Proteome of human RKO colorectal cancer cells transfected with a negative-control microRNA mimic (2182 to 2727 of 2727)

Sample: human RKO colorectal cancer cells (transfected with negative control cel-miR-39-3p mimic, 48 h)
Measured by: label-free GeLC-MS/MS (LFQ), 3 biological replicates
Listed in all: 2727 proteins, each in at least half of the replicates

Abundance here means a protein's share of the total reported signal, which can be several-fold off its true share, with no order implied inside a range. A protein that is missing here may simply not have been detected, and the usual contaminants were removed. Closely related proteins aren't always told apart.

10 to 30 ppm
AAK1 AP2-associated protein kinase 1
AARS2 Alanine--tRNA ligase, mitochondrial
AARSD1 Alanyl-tRNA editing protein Aarsd1
AATF Protein AATF
ACOT13 Acyl-coenzyme A thioesterase 13
ADAM10 Disintegrin and metalloproteinase domain-containing protein 10
ADPGK ADP-dependent glucokinase
AGK Acylglycerol kinase, mitochondrial
AGL Glycogen debranching enzyme
AGTRAP Type-1 angiotensin II receptor-associated protein
AHCTF1 Protein ELYS
AIF1L Allograft inflammatory factor 1-like
AK6 Adenylate kinase isoenzyme 6
AKAP1 A-kinase anchor protein 1, mitochondrial
AKAP8L A-kinase anchor protein 8-like
ALDH16A1 Aldehyde dehydrogenase family 16 member A1
ANAPC7 Anaphase-promoting complex subunit 7
ANKHD1 Ankyrin repeat and KH domain-containing protein 1
ANKRD17 Ankyrin repeat domain-containing protein 17
ANTXR2/ANTXR1 Anthrax toxin receptor 2
AP2A2 AP-2 complex subunit alpha-2
APIP Methylthioribulose-1-phosphate dehydratase
APLP2 Amyloid beta precursor like protein 2
APP Amyloid-beta precursor protein
ARFGAP2 ADP-ribosylation factor GTPase-activating protein 2
ARFGEF1 Brefeldin A-inhibited guanine nucleotide-exchange protein 1
ARG2 Arginase-2, mitochondrial
ARID2 AT-rich interactive domain-containing protein 2
ARIH1 E3 ubiquitin-protein ligase ARIH1
ARMT1 Damage-control phosphatase ARMT1
ASMTL Probable bifunctional dTTP/UTP pyrophosphatase/methyltransferase protein
ATP6V1G1/ATP6V1G2 V-type proton ATPase subunit G 1
B2M Beta-2-microglobulin
BAIAP2 BAR/IMD domain-containing adapter protein 2
BCAP29 B-cell receptor-associated protein 29
BCKDHA 2-oxoisovalerate dehydrogenase subunit alpha, mitochondrial
BCKDK Branched-chain alpha-ketoacid dehydrogenase kinase
BID BH3-interacting domain death agonist
BIN1 Myc box-dependent-interacting protein 1
BMI1/PCGF2 Polycomb complex protein BMI-1
BTAF1 TATA-binding protein-associated factor 172
BUB1B Mitotic checkpoint serine/threonine-protein kinase BUB1 beta
BUD23 18S rRNA (guanine-N(7))-methyltransferase
C11orf54 Ester hydrolase C11orf54
CAMK2D Calcium/calmodulin-dependent protein kinase type II subunit delta
CASP4 Caspase-4
CASP7 Caspase-7
CASP8 Caspase-8
CCDC12 Coiled-coil domain-containing protein 12
CCNB1 G2/mitotic-specific cyclin-B1
CCNK Cyclin-K
CD59 CD59 glycoprotein
CDC23 Cell division cycle protein 23 homolog
CDK12 Cyclin-dependent kinase 12
CDK17 Cyclin-dependent kinase 17
CDKN2AIP CDKN2A-interacting protein
CHAMP1 Chromosome alignment-maintaining phosphoprotein 1
CHLSN Protein cholesin
CHMP4A Charged multivesicular body protein 4a
CIZ1 Cip1-interacting zinc finger protein
CKAP2 Cytoskeleton-associated protein 2
CLCC1 Chloride channel CLIC-like protein 1
CMTR1 Cap-specific mRNA (nucleoside-2'-O-)-methyltransferase 1
CNOT2 CCR4-NOT transcription complex subunit 2
COA3 Cytochrome c oxidase assembly factor 3 homolog, mitochondrial
COPG2 Coatomer subunit gamma-2
COQ9 Ubiquinone biosynthesis protein COQ9, mitochondrial
CORO1A Coronin-1A
COX20 Cytochrome c oxidase assembly protein COX20, mitochondrial
CPD Carboxypeptidase D
CRABP2/CRABP1 Cellular retinoic acid-binding protein 2
CRLF3 Cytokine receptor-like factor 3
CTSA Lysosomal protective protein
CTSC Dipeptidyl peptidase 1
CTU1 Cytoplasmic tRNA 2-thiolation protein 1
CYB5A Cytochrome b5
DARS2 Aspartate--tRNA ligase, mitochondrial
DBR1 Lariat debranching enzyme
DDX31 ATP-dependent DNA helicase DDX31
DDX49 Probable ATP-dependent RNA helicase DDX49
DDX51 ATP-dependent RNA helicase DDX51
DHFR/DHFR2 Dihydrofolate reductase
DLG1/DLG2 Disks large homolog 1
DNAJB11 DnaJ homolog subfamily B member 11
DNAJB4 DnaJ homolog subfamily B member 4
DNAJB6/DNAJB3/DNAJB8/… DnaJ homolog subfamily B member 6
DNAJC13 DnaJ homolog subfamily C member 13
DNAJC5 DnaJ homolog subfamily C member 5
DNMBP Dynamin-binding protein
DR1 Protein Dr1
DRG2 Developmentally-regulated GTP-binding protein 2
DYNLL2 Dynein light chain 2, cytoplasmic
DYNLRB1/DYNLRB2 Dynein light chain roadblock-type 1
EDC3 Enhancer of mRNA-decapping protein 3
EED Polycomb protein EED
EIF4E2 Eukaryotic translation initiation factor 4E type 2
EMC7 Endoplasmic reticulum membrane protein complex subunit 7
ENAH/EVL Protein enabled homolog
ERAL1 GTPase Era, mitochondrial
ERBIN/LRRC7 Erbin
ERCC3 General transcription and DNA repair factor IIH helicase/translocase subunit XPB
ERCC6L DNA excision repair protein ERCC-6-like
ERGIC1 Endoplasmic reticulum-Golgi intermediate compartment protein 1
ERGIC3 Endoplasmic reticulum-Golgi intermediate compartment protein 3
EXOC1 Exocyst complex component 1
FANCI Fanconi anemia group I protein
FERMT1 Fermitin family homolog 1
FIS1 Mitochondrial fission 1 protein
FKBP2 Peptidyl-prolyl cis-trans isomerase FKBP2
FNTA Protein farnesyltransferase/geranylgeranyltransferase type-1 subunit alpha
FTH1 Ferritin heavy chain
GABARAPL2 Gamma-aminobutyric acid receptor-associated protein-like 2
GATD3 Glutamine amidotransferase-like class 1 domain-containing protein 3, mitochondrial
GEMIN6 Gem-associated protein 6
GGH Gamma-glutamyl hydrolase
GIGYF2 GRB10-interacting GYF protein 2
GIT1 ARF GTPase-activating protein GIT1
GLTP Glycolipid transfer protein
GMPPA Mannose-1-phosphate guanylyltransferase regulatory subunit alpha
GNA13 Guanine nucleotide-binding protein subunit alpha-13
GPC1 Glypican-1
GSK3B Glycogen synthase kinase-3 beta
GTF2E2 Transcription initiation factor IIE subunit beta
GTPBP10 GTP-binding protein 10
HARS2 Histidine--tRNA ligase, mitochondrial
HCCS Holocytochrome c-type synthase
HEXIM1 Protein HEXIM1
HLA-B HLA class I histocompatibility antigen, B alpha chain
HMGA2 High mobility group protein HMGI-C
HPCAL1/HPCA/NCALD Hippocalcin-like protein 1
IDI1/IDI2 Isopentenyl-diphosphate Delta-isomerase 1
ILVBL 2-hydroxyacyl-CoA lyase 2
IMP3 U3 small nucleolar ribonucleoprotein protein IMP3
INTS14 Integrator complex subunit 14
IRGQ Immunity-related GTPase family Q protein
KDM3B Lysine-specific demethylase 3B
KIF2C Kinesin-like protein KIF2C
KYAT3 Kynurenine--oxoglutarate transaminase 3
L2HGDH L-2-hydroxyglutarate dehydrogenase, mitochondrial
LAMB3 Laminin subunit beta-3
LAMTOR3 Ragulator complex protein LAMTOR3
LAS1L Ribosomal biogenesis protein LAS1L
LEO1 RNA polymerase-associated protein LEO1
LGALS8 Galectin-8
LSM2 U6 snRNA-associated Sm-like protein LSm2
LSS Lanosterol synthase
LTV1 Protein LTV1 homolog
LYPLAL1 Lysophospholipase-like protein 1
MAP1LC3B/MAP1LC3B2 Microtubule-associated protein 1 light chain 3 beta
MAPKAPK3 MAP kinase-activated protein kinase 3
MARK2 Serine/threonine-protein kinase MARK2
MCU Calcium uniporter protein, mitochondrial
MED15 Mediator of RNA polymerase II transcription subunit 15
MGME1 Mitochondrial genome maintenance exonuclease 1
MICALL1 MICAL-like protein 1
MMUT Methylmalonyl-CoA mutase, mitochondrial
MPG DNA-3-methyladenine glycosylase
MPHOSPH8 M-phase phosphoprotein 8
MRE11 Double-strand break repair protein MRE11
MRPL13 Large ribosomal subunit protein uL13m
MRPL16 Large ribosomal subunit protein uL16m
MRPL17 Large ribosomal subunit protein bL17m
MRPL19 Large ribosomal subunit protein bL19m
MRPL39 Large ribosomal subunit protein mL39
MRPL40 Large ribosomal subunit protein mL40
MRPL46 Large ribosomal subunit protein mL46
MRPL48 Large ribosomal subunit protein mL48
MRPL50 Large ribosomal subunit protein mL50
MRPS17 Small ribosomal subunit protein uS17m
MRPS25 Small ribosomal subunit protein mS25
MRPS28 Small ribosomal subunit protein bS1m
MSI1 RNA-binding protein Musashi homolog 1
MT-ATP8 ATP synthase F(0) complex subunit 8
MYO5A/MYO5C Unconventional myosin-Va
NCDN Neurochondrin
NCSTN Nicastrin
NDRG1 Protein NDRG1
NDRG3 Protein NDRG3
NDUFA6 NADH dehydrogenase [ubiquinone] 1 alpha subcomplex subunit 6
NDUFB4 NADH dehydrogenase [ubiquinone] 1 beta subcomplex subunit 4
NDUFB9 NADH dehydrogenase [ubiquinone] 1 beta subcomplex subunit 9
NDUFS6 NADH dehydrogenase [ubiquinone] iron-sulfur protein 6, mitochondrial
NDUFV3 NADH dehydrogenase [ubiquinone] flavoprotein 3, mitochondrial
NECAP2 Adaptin ear-binding coat-associated protein 2
NEK9 Serine/threonine-protein kinase Nek9
NFKB2 Nuclear factor NF-kappa-B p100 subunit
NIF3L1 NIF3-like protein 1
NIPSNAP2 Protein NipSnap homolog 2
NRBP1 Nuclear receptor-binding protein
NSA2 Ribosome biogenesis protein NSA2 homolog
NT5C3A Cytosolic 5'-nucleotidase 3A
NTPCR Cancer-related nucleoside-triphosphatase
NUCKS1 Nuclear ubiquitous casein and cyclin-dependent kinase substrate 1
NUDT1 Oxidized purine nucleoside triphosphate hydrolase
NUP160 Nuclear pore complex protein Nup160
OSGEP tRNA N6-adenosine threonylcarbamoyltransferase
OTUD4 OTU domain-containing protein 4
OXSR1 Serine/threonine-protein kinase OSR1
PAK1IP1 p21-activated protein kinase-interacting protein 1
PAK4 Serine/threonine-protein kinase PAK 4
PALD1 Paladin
PARD3 Partitioning defective 3 homolog
PARVA Alpha-parvin
PBRM1 Protein polybromo-1
PCLAF PCNA-associated factor
PDCD4 Programmed cell death protein 4
PDP1 [Pyruvate dehydrogenase [acetyl-transferring]]-phosphatase 1, mitochondrial
PHIP PH-interacting protein
PHLDA1 Pleckstrin homology-like domain family A member 1
PICALM Phosphatidylinositol-binding clathrin assembly protein
PIN1 Peptidyl-prolyl cis-trans isomerase NIMA-interacting 1
PIP4K2A Phosphatidylinositol 5-phosphate 4-kinase type-2 alpha
PKN2 Serine/threonine-protein kinase N2
PLAU Urokinase-type plasminogen activator
PNPO Pyridoxine-5'-phosphate oxidase
POLD1 DNA polymerase delta catalytic subunit
POLR2E DNA-directed RNA polymerases I, II, and III subunit RPABC1
PPP1R2/PPP1R2B Protein phosphatase inhibitor 2
PPP1R7 Protein phosphatase 1 regulatory subunit 7
PPP2R5E Serine/threonine-protein phosphatase 2A 56 kDa regulatory subunit epsilon isoform
PPP3CA/PPP3CB Protein phosphatase 3 catalytic subunit alpha
PPP4R1 Serine/threonine-protein phosphatase 4 regulatory subunit 1
PPT1 Palmitoyl-protein thioesterase 1
PRIM2 DNA primase large subunit
PRPF38B Pre-mRNA-splicing factor 38B
PRPF39 Pre-mRNA-processing factor 39
PRPSAP1 Phosphoribosyl pyrophosphate synthase-associated protein 1
PSME3IP1 PSME3-interacting protein
PSME4 Proteasome activator complex subunit 4
PTDSS1 Phosphatidylserine synthase 1
PTGFRN Prostaglandin F2 receptor negative regulator
PTPN23 Tyrosine-protein phosphatase non-receptor type 23
PTTG1IP Pituitary tumor-transforming gene 1 protein-interacting protein
PUS1 Pseudouridylate synthase 1 homolog
PYM1 Partner of Y14 and mago
QRICH1 Transcriptional regulator QRICH1
QSOX2 Sulfhydryl oxidase 2
RAB5A Ras-related protein Rab-5A
RABGAP1/RABGAP1L Rab GTPase-activating protein 1
RASA1 Ras GTPase-activating protein 1
RBM34 RNA-binding protein 34
RBPJ/RBPJL Recombining binding protein suppressor of hairless
REPIN1 DNA-binding protein REPIN1
RIF1 Telomere-associated protein RIF1
RING1 E3 ubiquitin-protein ligase RING1
RIOX1 Ribosomal oxygenase 1
RMDN3 Regulator of microtubule dynamics protein 3
RNASEH2A Ribonuclease H2 subunit A
RPA3 Replication protein A 14 kDa subunit
RPRD1A Regulation of nuclear pre-mRNA domain-containing protein 1A
RPRD2 Regulation of nuclear pre-mRNA domain-containing protein 2
RPS6KA3/RPS6KA6/MAST3/… Ribosomal protein S6 kinase alpha-3
RRM2B Ribonucleoside-diphosphate reductase subunit M2 B
RTCA RNA 3'-terminal phosphate cyclase
SAAL1 Protein SAAL1
SCO2 Protein SCO2 homolog, mitochondrial
SDC1 Syndecan-1
SEC24A Protein transport protein Sec24A
SEC24D Protein transport protein Sec24D
SEC62 Translocation protein SEC62
SGPL1 Sphingosine-1-phosphate lyase 1
SHC1/SHC2 SHC-transforming protein 1
SHTN1 Shootin-1
SLC25A1 Tricarboxylate transport protein, mitochondrial
SLC25A12 Electrogenic aspartate/glutamate antiporter SLC25A12, mitochondrial
SLC2A1 Solute carrier family 2, facilitated glucose transporter member 1
SLC35A4 SLC35A4 upstream open reading frame protein
SMARCC1 SWI/SNF complex subunit SMARCC1
SMG9 Nonsense-mediated mRNA decay factor SMG9
SMNDC1 Survival of motor neuron-related-splicing factor 30
SMYD5 Protein-lysine N-trimethyltransferase SMYD5
SNAP29 Synaptosomal-associated protein 29
SNX12 Sorting nexin-12
SNX9 Sorting nexin-9
SP100/SP140L Nuclear autoantigen Sp-100
SPCS3 Signal peptidase complex subunit 3
SPTBN2 Spectrin beta chain, non-erythrocytic 2
SQLE Squalene monooxygenase
SQOR Sulfide:quinone oxidoreductase, mitochondrial
SRP54 Signal recognition particle subunit SRP54
SRPK2 SRSF protein kinase 2
STK26 Serine/threonine-protein kinase 26
TACC3 Transforming acidic coiled-coil-containing protein 3
TAGLN Transgelin
TBC1D13 TBC1 domain family member 13
TBCD Tubulin-specific chaperone D
TBK1/IKBKE Serine/threonine-protein kinase TBK1
TES Testin
TFB1M Dimethyladenosine transferase 1, mitochondrial
TGOLN2 Trans-Golgi network integral membrane protein 2
THNSL1 Threonine synthase-like 1
THOC2 THO complex subunit 2
THOC3 THO complex subunit 3
THYN1 Thymocyte nuclear protein 1
TIGAR Fructose-2,6-bisphosphatase TIGAR
TIMM23/TIMM23B Mitochondrial import inner membrane translocase subunit Tim23
TM9SF3 Transmembrane 9 superfamily member 3
TMBIM6 Bax inhibitor 1
TMED2 Transmembrane emp24 domain-containing protein 2
TMEM70 Transmembrane protein 70, mitochondrial
TMUB1 Transmembrane and ubiquitin-like domain-containing protein 1
TPM1 Tropomyosin alpha-1 chain
TPMT Thiopurine S-methyltransferase
TRIM33 E3 ubiquitin-protein ligase TRIM33
TRIR Telomerase RNA component interacting RNase
TRMT1 tRNA (guanine(26)-N(2))-dimethyltransferase
TRMT1L tRNA (guanine(27)-N(2))-dimethyltransferase
TRUB1 Pseudouridylate synthase TRUB1
TSEN34 tRNA-splicing endonuclease subunit Sen34
TTF2 Transcription termination factor 2
TUBB2B Tubulin beta-2B chain
TUBGCP2 Gamma-tubulin complex component 2
TXN2 Thioredoxin, mitochondrial
TXNDC9 Thioredoxin domain-containing protein 9
UBE2A Ubiquitin-conjugating enzyme E2 A
UBE2T Ubiquitin-conjugating enzyme E2 T
UBE3A Ubiquitin-protein ligase E3A
UBFD1 Ubiquitin domain-containing protein UBFD1
UBR5 E3 ubiquitin-protein ligase UBR5
UPF2 Regulator of nonsense transcripts 2
URB1 Nucleolar pre-ribosomal-associated protein 1
USP15 Ubiquitin carboxyl-terminal hydrolase 15
USP8 Ubiquitin carboxyl-terminal hydrolase 8
UTP11 Probable U3 small nucleolar RNA-associated protein 11
UTP25 U3 small nucleolar RNA-associated protein 25 homolog
UTP3 Something about silencing protein 10
VAV2 Guanine nucleotide exchange factor VAV2
VPS33A Vacuolar protein sorting-associated protein 33A
VPS45 Vacuolar protein sorting-associated protein 45
VPS51 Vacuolar protein sorting-associated protein 51 homolog
VPS53 Vacuolar protein sorting-associated protein 53 homolog
VTI1B Vesicle transport through interaction with t-SNAREs homolog 1B
WDR33 pre-mRNA 3' end processing protein WDR33
WDR6 tRNA (34-2'-O)-methyltransferase regulator WDR6
WDR82 WD repeat-containing protein 82
WTAP Pre-mRNA-splicing regulator WTAP
XPO6 Exportin-6
XRCC1 DNA repair protein XRCC1
XRCC4 DNA repair protein XRCC4
YY1/ZFP42 Transcriptional repressor protein YY1
ZC3H4 Zinc finger CCCH domain-containing protein 4
ZC3HAV1L Zinc finger CCCH-type antiviral protein 1-like
ZC3HC1 Zinc finger C3HC-type protein 1
ZEB1 Zinc finger E-box-binding homeobox 1
ZFP91 E3 ubiquitin-protein ligase ZFP91
ZFPL1 Zinc finger protein-like 1
ZMPSTE24 CAAX prenyl protease 1 homolog
ZNF622 Cytoplasmic 60S subunit biogenesis factor ZNF622
ZNF672 Zinc finger protein 672
ZNF706 Zinc finger protein 706

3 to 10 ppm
AAR2 Protein AAR2 homolog
ACAP2 Arf-GAP with coiled-coil, ANK repeat and PH domain-containing protein 2
AKT1 RAC-alpha serine/threonine-protein kinase
ALG1 Chitobiosyldiphosphodolichol beta-mannosyltransferase
ALKBH5 RNA demethylase ALKBH5
ANAPC1 Anaphase-promoting complex subunit 1
AP1S1 AP-1 complex subunit sigma-1A
ARF5 ADP-ribosylation factor 5
ARHGAP18 Rho GTPase-activating protein 18
ARHGAP35 Rho GTPase-activating protein 35
ARMC8 Armadillo repeat-containing protein 8
ARMCX3 Armadillo repeat-containing X-linked protein 3
ARRB1 Beta-arrestin-1
ASCC2 Activating signal cointegrator 1 complex subunit 2
ASL Argininosuccinate lyase
ATG16L1 Autophagy-related protein 16-1
ATG5 Autophagy protein 5
ATP2C1 Calcium-transporting ATPase type 2C member 1
ATP6V0A1 V-type proton ATPase 116 kDa subunit a 1
BAIAP2L1 BAR/IMD domain-containing adapter protein 2-like 1
BCAR1 Breast cancer anti-estrogen resistance protein 1
BCL2L13 Bcl-2-like protein 13
BRD3 Bromodomain-containing protein 3
CAP2 Adenylyl cyclase-associated protein 2
CARNMT1 Carnosine N-methyltransferase
CCDC85C Coiled-coil domain-containing protein 85C
CDC27 Cell division cycle protein 27 homolog
CDC34 Ubiquitin-conjugating enzyme E2 R1
CDC42BPB Serine/threonine-protein kinase MRCK beta
CEP41 Centrosomal protein of 41 kDa
CHID1 Chitinase domain-containing protein 1
CHMP6 Charged multivesicular body protein 6
CLASP1 CLIP-associating protein 1
CNOT10 CCR4-NOT transcription complex subunit 10
CNOT11 CCR4-NOT transcription complex subunit 11
CNPY3 Protein canopy homolog 3
CPT2 Carnitine O-palmitoyltransferase 2, mitochondrial
CSNK1E Casein kinase I isoform epsilon
CTTNBP2NL CTTNBP2 N-terminal-like protein
CUL5 Cullin-5
CUTC Copper homeostasis protein cutC homolog
CWC22 Pre-mRNA-splicing factor CWC22 homolog
DENND4C DENN domain-containing protein 4C
DERA Deoxyribose-phosphate aldolase
DHRS4/DHRS4L2/DHRS4L1 Dehydrogenase/reductase SDR family member 4
DIDO1 Death-inducer obliterator 1
DIP2B/DIP2A Disco-interacting protein 2 homolog B
DLGAP4 Disks large-associated protein 4
DNAAF10 Dynein axonemal assembly factor 10
DNAJB14 DnaJ homolog subfamily B member 14
DOHH Deoxyhypusine hydroxylase
EEFSEC Selenocysteine-specific elongation factor
EIF2D Eukaryotic translation initiation factor 2D
EMC4 ER membrane protein complex subunit 4
ENSA Alpha-endosulfine
EPB41 Protein 4.1
ERCC2 General transcription and DNA repair factor IIH helicase subunit XPD
EXOC5 Exocyst complex component 5
EXOC8 Exocyst complex component 8
FAM241A Uncharacterized protein FAM241A
FAR1 Fatty acyl-CoA reductase 1
FIBP Acidic fibroblast growth factor intracellular-binding protein
FNBP1L Formin-binding protein 1-like
FYTTD1 UAP56-interacting factor
GDF15 Growth/differentiation factor 15
GFM2 Ribosome-releasing factor 2, mitochondrial
GINS1 DNA replication complex GINS protein PSF1
GMDS GDP-mannose 4,6 dehydratase
GMIP GEM-interacting protein
GOLIM4 Golgi integral membrane protein 4
GPAT4 Glycerol-3-phosphate acyltransferase 4
GTF2H2C/GTF2H2 General transcription factor IIH subunit 2-like protein
GXYLT1 Glucoside xylosyltransferase 1
HAUS6 HAUS augmin-like complex subunit 6
HIP1R Huntingtin-interacting protein 1-related protein
HSF1 Heat shock factor protein 1
ICAM1 Intercellular adhesion molecule 1
INPPL1 Phosphatidylinositol 3,4,5-trisphosphate 5-phosphatase 2
INTS5 Integrator complex subunit 5
IRF2BP1 Interferon regulatory factor 2-binding protein 1
KIF3B Kinesin-like protein KIF3B
KLHDC4 Kelch domain-containing protein 4
LAMB1 Laminin subunit beta-1
LIMS1/LIMS3/LIMS4/… LIM and senescent cell antigen-like-containing domain protein 1
MAEA E3 ubiquitin-protein transferase MAEA
MALSU1 Mitochondrial assembly of ribosomal large subunit protein 1
MAP3K20 Mitogen-activated protein kinase kinase kinase 20
MAP7D1 MAP7 domain-containing protein 1
MAZ Myc-associated zinc finger protein
MCAT Malonyl-CoA-acyl carrier protein transacylase, mitochondrial
MECP2 Methyl-CpG-binding protein 2
METTL15 12S rRNA N(4)-cytidine methyltransferase METTL15
MLF2 Myeloid leukemia factor 2
MNAT1 CDK-activating kinase assembly factor MAT1
MORF4L2 Mortality factor 4-like protein 2
MRPL49 Large ribosomal subunit protein mL49
MRTFB Myocardin-related transcription factor B
MSTO1 Protein misato homolog 1
MTF2 Metal-response element-binding transcription factor 2
MYO6 Unconventional myosin-VI
NAA16 N-alpha-acetyltransferase 16, NatA auxiliary subunit
NAB2 NGFI-A-binding protein 2
NCBP3 Nuclear cap-binding protein subunit 3
NDUFS5 NADH dehydrogenase [ubiquinone] iron-sulfur protein 5
NECAP1 Adaptin ear-binding coat-associated protein 1
NFATC2IP NFATC2-interacting protein
NIT1 Deaminated glutathione amidase
NUB1 NEDD8 ultimate buster 1
NUDT4/NUDT11/NUDT10 Diphosphoinositol polyphosphate phosphohydrolase 2
ORC3 Origin recognition complex subunit 3
OSBPL11 Oxysterol-binding protein-related protein 11
OSBPL9 Oxysterol-binding protein-related protein 9
PANK4 4'-phosphopantetheine phosphatase
PARVB Beta-parvin
PAXBP1 PAX3- and PAX7-binding protein 1
PDHX Pyruvate dehydrogenase protein X component, mitochondrial
PEX19 Peroxisomal biogenesis factor 19
PFDN4 Prefoldin subunit 4
PIGS GPI-anchor transamidase component PIGS
PIK3C3 Phosphatidylinositol 3-kinase catalytic subunit type 3
PINX1/SOX7 PIN2/TERF1-interacting telomerase inhibitor 1
PPIP5K2 Inositol hexakisphosphate and diphosphoinositol-pentakisphosphate kinase 2
PPP6R1 Serine/threonine-protein phosphatase 6 regulatory subunit 1
PPWD1 Peptidylprolyl isomerase domain and WD repeat-containing protein 1
PRCP Lysosomal Pro-X carboxypeptidase
PRORP Mitochondrial ribonuclease P catalytic subunit
PSPH Phosphoserine phosphatase
PTPN2 Tyrosine-protein phosphatase non-receptor type 2
RABEP2 Rab GTPase-binding effector protein 2
RANBP9 Ran-binding protein 9
RBM6 RNA-binding protein 6
REPS1/REPS2 RalBP1-associated Eps domain-containing protein 1
RETSAT All-trans-retinol 13,14-reductase
RHOT2/RHOT1 Mitochondrial Rho GTPase 2
RIOK2 Serine/threonine-protein kinase RIO2
RLIG1 RNA ligase 1
RNASEH2B Ribonuclease H2 subunit B
RNF14 E3 ubiquitin-protein ligase RNF14
RNF6 E3 ubiquitin-protein ligase RNF6
RPS6KA4 Ribosomal protein S6 kinase alpha-4
SAP30BP SAP30-binding protein
SDAD1 Protein SDA1 homolog
SH3PXD2B SH3 and PX domain-containing protein 2B
SIPA1L1 Signal-induced proliferation-associated 1-like protein 1
SLC12A2 Solute carrier family 12 member 2
SLC35B2 Adenosine 3'-phospho 5'-phosphosulfate transporter 1
SLC4A7 Sodium bicarbonate cotransporter 3
SMAD3/SMAD2/SMAD9 Mothers against decapentaplegic homolog 3
SMARCAD1 SWI/SNF-related matrix-associated actin-dependent regulator of chromatin subfamily A containing DEAD/H box 1
SMARCD1 SWI/SNF-related matrix-associated actin-dependent regulator of chromatin subfamily D member 1
SMG8 Nonsense-mediated mRNA decay factor SMG8
SOWAHC Ankyrin repeat domain-containing protein SOWAHC
SPAST Spastin
STIM1 Stromal interaction molecule 1
STK10 Serine/threonine-protein kinase 10
STK38 Serine/threonine-protein kinase 38
STX18 Syntaxin-18
STX5 Syntaxin-5
STXBP3 Syntaxin-binding protein 3
SYK Tyrosine-protein kinase SYK
SYNJ2BP Synaptojanin-2-binding protein
TBCE Tubulin-specific chaperone E
TCEAL4/TCEAL2 Transcription elongation factor A protein-like 4
TEX264 Testis-expressed protein 264
THEM6 Protein THEM6
THUMPD3 tRNA (guanine(6)-N(2))-methyltransferase THUMP3
TIMELESS Protein timeless homolog
TIMM13 Mitochondrial import inner membrane translocase subunit Tim13
TIMM9 Mitochondrial import inner membrane translocase subunit Tim9
TJP2 Tight junction protein 2
TPRKB EKC/KEOPS complex subunit TPRKB
TRAF2 TNF receptor-associated factor 2
TRIM56 E3 ubiquitin-protein ligase TRIM56
TRMT5 tRNA (guanine(37)-N(1))-methyltransferase
TSC22D4 TSC22 domain family protein 4
TTC27 Tetratricopeptide repeat protein 27
TTI2 TELO2-interacting protein 2
TUT1 Speckle targeted PIP5K1A-regulated poly(A) polymerase
UBE4A Ubiquitin conjugation factor E4 A
URB2 Unhealthy ribosome biogenesis protein 2 homolog
USP3 Ubiquitin carboxyl-terminal hydrolase 3
VAMP7 Vesicle-associated membrane protein 7
VIRMA Protein virilizer homolog
VPS18 Vacuolar protein sorting-associated protein 18 homolog
WASHC2C/WASHC2A WASH complex subunit 2C
WDR91 WD repeat-containing protein 91
XPC DNA repair protein complementing XP-C cells
ZBTB7A Zinc finger and BTB domain-containing protein 7A
ZDHHC5 Palmitoyltransferase ZDHHC5
ZFAND5 AN1-type zinc finger protein 5
ZNF512 Zinc finger protein 512
ZNF787 Zinc finger protein 787
ZNF830 Zinc finger protein 830

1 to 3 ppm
ANKRD52 Serine/threonine-protein phosphatase 6 regulatory ankyrin repeat subunit C
LLGL2 LLGL scribble cell polarity complex component 2
TTYH3 Protein tweety homolog 3